RPL20B, Large ribosomal subunit protein eL20B, Saccharomyces cerevisiae

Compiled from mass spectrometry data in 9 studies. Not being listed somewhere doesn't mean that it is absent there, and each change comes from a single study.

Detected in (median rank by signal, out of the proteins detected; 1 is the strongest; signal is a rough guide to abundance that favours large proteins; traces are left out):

* yeast bread (Triticum aestivum with Saccharomyces cerevisiae) [no. 240 of 1400 (1 study)]

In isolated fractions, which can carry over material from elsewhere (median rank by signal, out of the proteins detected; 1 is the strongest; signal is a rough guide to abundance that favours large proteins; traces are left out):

* cultured cells, ribosomes [no. 49 of 1900 (1 study)]
* cultured cells, nucleus [no. 120 of 3400 (1 study)]
* cultured cells, chromatin [no. 210 of 4300 (2 studies, 81 to 330)]
* cultured cells, vacuolar membrane [no. 360 of 2600 (1 study)]

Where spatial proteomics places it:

* ribosome [yeast cells]

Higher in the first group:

* Saccharomyces cerevisiae bioethanol strain Ethanol Red grown in anaerobic glucose-limited chemostats | 12 °C vs 30 °C | 2.7-fold (n=3)
* chromatin fraction of alpha-factor G1-arrested Saccharomyces cerevisiae cells | Zeocin vs untreated, in wild-type cells | 1.3-fold (n=3)

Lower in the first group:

* Saccharomyces cerevisiae BY4741 cells grown in YPD | 41°C for 4 h vs 25°C, in wild-type | 1.5-fold (n=3)